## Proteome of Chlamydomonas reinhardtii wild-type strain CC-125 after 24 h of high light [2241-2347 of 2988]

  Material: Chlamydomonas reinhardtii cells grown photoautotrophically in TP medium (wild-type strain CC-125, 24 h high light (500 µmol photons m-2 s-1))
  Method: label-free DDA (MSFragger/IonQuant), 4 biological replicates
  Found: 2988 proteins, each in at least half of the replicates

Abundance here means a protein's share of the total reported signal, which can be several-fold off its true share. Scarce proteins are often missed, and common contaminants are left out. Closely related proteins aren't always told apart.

| Rank | Symbol | Protein name | Amount (ppm) |
| --- | --- | --- | --- |
| 2241 | KLP1 | Kinesin motor protein___(1 of 3) K10397 - kinesin family member 6/9 (KIF6_9) | 25 |
| 2242 | CHLRE_16g677850v5 | (1 of 3) PF09366 - Protein of unknown function (DUF1997) (DUF1997) | 25 |
| 2243 | CHLRE_12g530850v5 | unknown protein// | 25 |
| 2244 | CHLRE_05g234050v5 | unknown protein// | 25 |
| 2245 | CHLRE_10g434250v5 | (1 of 1) PTHR15371//PTHR15371:SF7 - TIM23 // SUBFAMILY NOT NAMED | 25 |
| 2246 | CHLRE_03g197000v5 | (1 of 1) K14847 - ribosome production factor 2 (RPF2) | 25 |
| 2247 | CBP80 | mRNA cap-binding protein___(1 of 1) K12882 - nuclear cap-binding protein subunit 1 (NCBP1, CBP80) | 24 |
| 2248 | CHLRE_17g716400v5 | (1 of 1) K14816 - pre-60S factor REI1 (REI1) | 24 |
| 2249 | CHLRE_17g721600v5 | (1 of 1) K12847 - U4/U6.U5 tri-snRNP-associated protein 2 (USP39, SAD1) | 24 |
| 2250 | RPB3 | DNA-directed RNA polymerase II, 36 kDa polypeptide___(1 of 1) K03011 - DNA-directed RNA polymerase II subunit RPB3 (RPB3, POLR2C) | 24 |
| 2251 | CHLRE_01g010848v5 | Pyridoxal phosphate homeostasis protein | 24 |
| 2252 | RPB2 | DNA-directed RNA polymerase II, 135 kDa polypeptide___(1 of 1) K03010 - DNA-directed RNA polymerase II subunit RPB2 (RPB2, POLR2B) | 24 |
| 2253 | CHLRE_11g475900v5 | (1 of 1) PTHR12121//PTHR12121:SF34 - CARBON CATABOLITE REPRESSOR PROTEIN 4 // LD39302P | 24 |
| 2254 | CHLRE_16g683793v5 | (1 of 1) K14843 - pescadillo (PES1, NOP7) | 24 |
| 2255 | CHLRE_01g023300v5 | (1 of 1) 1.1.1.370 - Scyllo-inositol 2-dehydrogenase (NAD(+)) | 24 |
| 2256 | SEC24A | COP-II coat subunit___(1 of 1) PTHR13803//PTHR13803:SF11 - SEC24-RELATED PROTEIN // SUBFAMILY NOT NAMED | 24 |
| 2257 | CGL25 | Hydroxyproline O-arabinosyl transferase 1___(1 of 16) PF14295 - PAN domain (PAN_4) | 24 |
| 2258 | CHLRE_02g104650v5 | (1 of 1) K14573 - nucleolar protein 4 (NOP4, RBM28) | 24 |
| 2259 | CHLRE_10g417950v5 | (1 of 1) K14824 - ribosome biogenesis protein ERB1 (ERB1, BOP1) | 24 |
| 2260 | CHLRE_06g307850v5 | unknown protein// | 24 |
| 2261 | UBC13 | E2 Ubiquitin conjugating enzyme___(1 of 1) K04649 - ubiquitin-conjugating enzyme (huntingtin interacting protein 2) (HIP2, UBC1) | 24 |
| 2262 | CHLRE_07g331750v5 | (1 of 8) PF12680 - SnoaL-like domain (SnoaL_2) | 24 |
| 2263 | DRC10 | Dynein regulatory complex protein 10 | 24 |
| 2264 | CHLRE_12g555500v5 | (1 of 1) 2.4.2.21 - Nicotinate-nucleotide--dimethylbenzimidazole phosphoribosyltransferase / phosphoribosyltransferase | 24 |
| 2265 | MTA4 | Predicted protein___(1 of 2) PTHR24032//PTHR24032:SF25 - FAMILY NOT NAMED // SPORE COAT PROTEIN SP85 | 24 |
| 2266 | VSP3 | Hydroxyproline-rich cell wall glycoprotein___(1 of 5) PTHR16631:SF9 - GLUCAN 1,3-BETA-GLUCOSIDASE | 24 |
| 2267 | CHLRE_13g573800v5 | (1 of 2) 2.4.2.9//2.7.1.48 - Uracil phosphoribosyltransferase / UMP pyrophosphorylase // Uridine kinase / Uridine monophosphokinase | 24 |
| 2268 | CHLRE_01g028500v5 | unknown protein// | 24 |
| 2269 | CHLRE_09g398252v5 | (1 of 11) 1.1.1.300 - NADP-retinol dehydrogenase / Retinol dehydrogenase (NADP(+)) | 24 |
| 2270 | CHLRE_03g164900v5 | (1 of 1) PTHR24361//PTHR24361:SF159 - MITOGEN-ACTIVATED KINASE KINASE KINASE // SERINE/THREONINE-PROTEIN KINASE OSR1 | 24 |
| 2271 | SE | predicted protein___(1 of 1) PTHR13165 - ARSENITE-RESISTANCE PROTEIN 2 | 24 |
| 2272 | CHLRE_12g545300v5 | (1 of 5) PF01417 - ENTH domain (ENTH) | 24 |
| 2273 | CHLRE_12g501100v5 | tRNA (uracil-5-)-methyltransferase___(1 of 1) 2.1.1.190 - 23S rRNA (uracil(1939)-C(5))-methyltransferase / RNA uridine methyltransferase A | 24 |
| 2274 | FAP233 | Flagellar Associated Protein 233___(1 of 20) PF02469 | 24 |
| 2275 | CHLRE_16g692800v5 | Aldo/keto reductase___(1 of 1) PTHR11732//PTHR11732:SF284 - ALDO/KETO REDUCTASE // SUBFAMILY NOT NAMED | 24 |
| 2276 | CHLRE_03g164350v5 | (1 of 1) K06130 - lysophospholipase II (LYPLA2) | 24 |
| 2277 | CHLRE_16g664850v5 | (1 of 1) PTHR23257//PTHR23257:SF430 - SERINE-THREONINE PROTEIN KINASE // SUBFAMILY NOT NAMED | 23 |
| 2278 | CHLRE_16g695450v5 | RRM domain-containing protein | 23 |
| 2279 | CHLRE_04g217955v5 | Putative phosphoserine phosphatase___(1 of 2) K01079 - phosphoserine phosphatase (serB, PSPH) | 23 |
| 2280 | CHLRE_07g346800v5 | FAD-dependent oxidoreductase___(1 of 1) PTHR13847//PTHR13847:SF204 - FAD NAD BINDING OXIDOREDUCTASES // SUBFAMILY NOT NAMED | 23 |
| 2281 | CHLRE_04g216100v5 | (1 of 1) 4.4.1.5 - Lactoylglutathione lyase / Methylglyoxalase | 23 |
| 2282 | GOX16 | Glyoxal oxidase 16___(1 of 20) PTHR32208:SF21 - F10A5.18 | 23 |
| 2283 | SBP2 | Sugar bisphosphatase___(1 of 2) 3.1.3.37 - Sedoheptulose-bisphosphatase / Sedoheptulose-1,7-bisphosphatase | 23 |
| 2284 | DIC2 | Flagellar Outer Arm Dynein Intermediate Chain 2___(1 of 1) K11143 - dynein intermediate chain 2, axonemal (DNAI2) | 23 |
| 2285 | CHLRE_19g750247v5 | (1 of 1) 5.2.1.12 - Zeta-carotene isomerase / 15-cis-zeta-carotene isomerase | 23 |
| 2286 | CHLRE_36g759647v5 | (1 of 3) 3.1.3.24 - Sucrose-phosphate phosphatase / Sucrose-6-phosphate phosphatase | 23 |
| 2287 | CHLRE_10g425675v5 | Nuclear pore complex protein | 23 |
| 2288 | CHLRE_02g103350v5 | (1 of 1) 3.5.1.99 - Fatty acid amide hydrolase / Oleamide hydrolase | 23 |
| 2289 | CHLRE_02g101850v5 | N-acetyltransferase___(1 of 1) PTHR23091//PTHR23091:SF46 - N-TERMINAL ACETYLTRANSFERASE // N-ALPHA-ACETYLTRANSFERASE 50 | 23 |
| 2290 | FAP174 | Flagellar Associated Protein 174___(1 of 1) PTHR13168//PTHR13168:SF0 - ASSOCIATE OF C-MYC AMY-1 // C-MYC-BINDING PROTEIN | 23 |
| 2291 | YGG3 | Conserved expressed protein with YGGT domain___(1 of 4) PF02325 - YGGT family (YGGT) | 23 |
| 2292 | CHLRE_05g233303v5 | (1 of 1) K11718 - UDP-glucose:glycoprotein glucosyltransferase (HUGT) | 23 |
| 2293 | HPAT4 | Hydroxyproline O-arabinosyl transferase 4 | 23 |
| 2294 | CGLD4 | Conserved in the Green Lineage and Diatoms___(1 of 1) PTHR12847:SF6 - ABC TRANSPORTER I FAMILY MEMBER 19-RELATED | 23 |
| 2295 | MCM6 | Minichromosome maintenance protein___(1 of 1) K02542 - DNA replication licensing factor MCM6 (MCM6) | 23 |
| 2296 | CPN2 | Tubulin folding cofactor B___(1 of 1) K17262 - tubulin-folding cofactor B (TBCB, CKAP1, ALF1) | 23 |
| 2297 | MCM4 | Minichromosome maintenance protein___(1 of 1) K02212 - DNA replication licensing factor MCM4 (MCM4, CDC54) | 23 |
| 2298 | CHLRE_08g370601v5 | (1 of 1) K14559 - U3 small nucleolar RNA-associated protein MPP10 (MPP10) | 23 |
| 2299 | UAF3 | splicing factor U2AF 65 kDa subunit___(1 of 2) PTHR23139//PTHR23139:SF58 - RNA-BINDING PROTEIN // SUBFAMILY NOT NAMED | 23 |
| 2300 | CHLRE_08g384200v5 | (1 of 3) PTHR10751//PTHR10751:SF2 - GUANYLATE BINDING PROTEIN // GUANYLATE-BINDING PROTEIN | 23 |
| 2301 | TRXy | Chloroplastic thioredoxin y___(1 of 1) PTHR10438//PTHR10438:SF280 - THIOREDOXIN // THIOREDOXIN Y1, CHLOROPLASTIC-RELATED | 23 |
| 2302 | CHLRE_01g049550v5 | unknown protein// | 23 |
| 2303 | PUF1 | Puf protein___(1 of 1) K14844 - pumilio homology domain family member 6 (PUF6) | 23 |
| 2304 | CHLRE_06g278154v5 | Non-canonical E2 ubiquitin-conjugating enzyme C-terminal domain-containing protein | 22 |
| 2305 | CHLRE_03g204950v5 | SAP domain-containing protein | 22 |
| 2306 | CHLRE_07g340900v5 | (1 of 1) PTHR31223:SF11 - LOG FAMILY PROTEIN YJL055W | 22 |
| 2307 | HCP1 | Hybrid-cluster protein___(1 of 4) 1.7.99.1 - Hydroxylamine reductase / Hydroxylamine (acceptor) reductase | 22 |
| 2308 | FAP196 | //unknown protein// | 22 |
| 2309 | CHLRE_03g189350v5 | unknown protein// | 22 |
| 2310 | CHLRE_03g155250v5 | unknown protein// | 22 |
| 2311 | CHLRE_02g095089v5 | (1 of 2) 3.6.1.19 - Nucleoside-triphosphate diphosphatase / Nucleoside-triphosphate pyrophosphatase | 22 |
| 2312 | NAT1 | Peptide alpha-N-acetyltransferase___(1 of 1) PTHR23091//PTHR23091:SF4 - N-TERMINAL ACETYLTRANSFERASE // ARD1 HOMOLOG A, N-ACETYLTRANSFERASE | 22 |
| 2313 | ETF2 | Electron transfer flavoprotein beta subunit___(1 of 1) K03521 - electron transfer flavoprotein beta subunit (fixA, etfB) | 22 |
| 2314 | CHLRE_06g256300v5 | Phosphoprotein phosphatase 2C-related___(1 of 7) PTHR12320 - PROTEIN PHOSPHATASE 2C | 22 |
| 2315 | DIC1 | Flagellar outer dynein arm intermediate chain 1___(1 of 1) K10409 - dynein intermediate chain 1, axonemal (DNAI1) | 22 |
| 2316 | FLA8 | Kinesin II Motor Protein___(1 of 2) K10394 - kinesin family member 3/17 (KIF3_17) | 22 |
| 2317 | CHLRE_16g694208v5 | (1 of 3) PF15613 - WSTF, HB1, Itc1p, MBD9 motif 2 (WHIM2) | 22 |
| 2318 | CHLRE_11g467610v5 | (1 of 3) PTHR10751//PTHR10751:SF2 - GUANYLATE BINDING PROTEIN // GUANYLATE-BINDING PROTEIN | 22 |
| 2319 | rpoB2 | DNA-directed RNA polymerase subunit beta C-terminal section | 22 |
| 2320 | FAP189 | Coiled-Coil Flagellar Associated Protein 189___(1 of 1) PTHR32083:SF31 - COILED-COIL DOMAIN-CONTAINING PROTEIN 147 | 22 |
| 2321 | CHLRE_16g655600v5 | (1 of 4) PF16016 - Domain of unknown function (DUF4782) (DUF4782) | 22 |
| 2322 | CHLRE_09g390319v5 | (1 of 1) PTHR10663:SF186 - PROTEIN M02B7.5, ISOFORM A | 22 |
| 2323 | CHLRE_01g034451v5 | (1 of 1) K14012 - UBX domain-containing protein 1 (SHP1, UBX1, NSFL1C) | 22 |
| 2324 | NDA1 | Type-II NADH dehydrogenase___(1 of 3) K17871 - NADH:ubiquinone reductase (non-electrogenic) (ndh1) | 22 |
| 2325 | ORF2971 | Uncharacterized 341.7 kDa protein in psbD-psbC intergenic region | 22 |
| 2326 | CHLRE_06g306700v5 | unknown protein// | 22 |
| 2327 | CHLRE_07g340050v5 | (1 of 1) K14537 - nuclear GTP-binding protein (NUG2, GNL2) | 22 |
| 2328 | IFT70 | Uncharacterized protein | 22 |
| 2329 | CHLRE_11g467751v5 | (1 of 4) K06067 - histone deacetylase 1/2 (HDAC1_2) | 21 |
| 2330 | CHLRE_01g056331v5 | (1 of 1) K03152 - 4-methyl-5(b-hydroxyethyl)-thiazole monophosphate biosynthesis (thiJ) | 21 |
| 2331 | MYSM1 | Histone H2A deubiquitinase___(1 of 2) PTHR12802:SF20 - HISTONE H2A DEUBIQUITINASE MYSM1 | 21 |
| 2332 | SRR12 | Speract/scavenger receptor, transmembrane glycoprotein___(1 of 1) PTHR24363//PTHR24363:SF0 - SERINE/THREONINE PROTEIN KINASE // SUBFAMILY NOT NAMED | 21 |
| 2333 | CHLRE_07g325722v5 | RNA polymerase coactivator___(1 of 1) PTHR13215 - RNA POLYMERASE II TRANSCRIPTIONAL COACTIVATOR | 21 |
| 2334 | FOX1 | Multicopper ferroxidase___(1 of 2) K14735 - hephaestin (HEPH) | 21 |
| 2335 | CHLRE_02g119450v5 | unknown protein// | 21 |
| 2336 | CHLRE_17g731850v5 | Short-chain dehydrogenase/reductase___(1 of 1) 1.3.1.34 - 2,4-dienoyl-CoA reductase (NADPH) / 4-enoyl-CoA reductase (NADPH) | 21 |
| 2337 | EFH7 | EF-hand Calcium binding protein___(1 of 1) PTHR12294 - EF HAND DOMAIN FAMILY A1,A2-RELATED | 21 |
| 2338 | DAK1 | Dihydroxyacetone kinase___(1 of 1) 4.6.1.15 - FAD-AMP lyase (cyclizing) / FMN cyclase | 21 |
| 2339 | CHLRE_08g358552v5 | unknown protein// | 21 |
| 2340 | rpoC1B | DNA-directed RNA polymerase subunit beta' C-terminal section | 21 |
| 2341 | VTI1 | Endosomal Qb-SNARE, Vti1-family (Qb.III.b)___(1 of 1) K08493 - vesicle transport through interaction with t-SNAREs 1 (VTI1) | 21 |
| 2342 | CHLRE_10g445750v5 | unknown protein// | 21 |
| 2343 | CHLRE_06g273500v5 | Apyrase ortholog___(1 of 1) K14641 - apyrase (APY1_2) | 21 |
| 2344 | CHLRE_03g195850v5 | Peptide-methionine (R)-S-oxide reductase | 21 |
| 2345 | SEC63 | ER-targeted preprotein translocase subunit___(1 of 1) K09540 - translocation protein SEC63 (SEC63, DNAJC23) | 21 |
| 2346 | CHLRE_15g640250v5 | (1 of 1) K07562 - nonsense-mediated mRNA decay protein 3 (NMD3) | 21 |
| 2347 | FDX4 | Apoferredoxin, chloroplast precursor___(1 of 6) K02639 - ferredoxin (petF) | 21 |